Prx5 (Peroxiredoxin-5) in Drosophila melanogaster [Q960M4]

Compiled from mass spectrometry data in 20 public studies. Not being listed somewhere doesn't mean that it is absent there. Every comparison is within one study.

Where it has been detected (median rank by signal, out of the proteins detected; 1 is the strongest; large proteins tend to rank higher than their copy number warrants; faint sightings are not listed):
* head — no. 190 of 5300 (3 studies, 97 to 190)
* whole body — no. 180 of 3100 (3 studies, 78 to 240)
* prepupa — no. 260 of 6900 (1 study)
* larva — no. 300 of 5100 (2 studies, 170 to 430)
* flight muscle — no. 200 of 2200 (1 study)
* testis — no. 360 of 5700 (1 study)
* embryo — no. 240 of 1600 (1 study)
* male accessory gland — no. 360 of 1500 (1 study)
* S2 cells — no. 530 of 1400 (1 study)
* S2 cells (Drosophila melanogaster with Cricket paralysis virus) — no. 530 of 1400 (1 study)
* female reproductive tract — no. 670 of 1700 (1 study)
* midgut — no. 820 of 1900 (2 studies, 780 to 870)
* S2R+ cells — no. 1400 of 4200 (1 study)

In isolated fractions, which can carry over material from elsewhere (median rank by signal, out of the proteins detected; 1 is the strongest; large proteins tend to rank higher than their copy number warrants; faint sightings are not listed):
* brain, mitochondria — no. 82 of 2000 (1 study)
* L2-4 cells, membranes — no. 430 of 3900 (1 study)
* L2-4 cells, cytoplasm — no. 430 of 3300 (1 study)
* L2-4 cells, soluble nuclear extract — no. 700 of 3800 (1 study)
* L2-4 cells, chromatin — no. 850 of 3400 (1 study)
* S2 cells, lipid droplets — no. 1200 of 4100 (1 study)

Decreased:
* salm knockdown vs wild type [indirect flight muscles of adult Drosophila melanogaster]: 1.8x (n=2)

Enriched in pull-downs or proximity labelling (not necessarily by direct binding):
* Sickie co-immunoprecipitation vs mCherry control [co-immunoprecipitates from Drosophila melanogaster tissue]: quantified only in Sickie pull-down (n=3)

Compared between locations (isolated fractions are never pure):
* jump muscle vs flight muscle [Drosophila melanogaster]: 3.5x lower (n=2)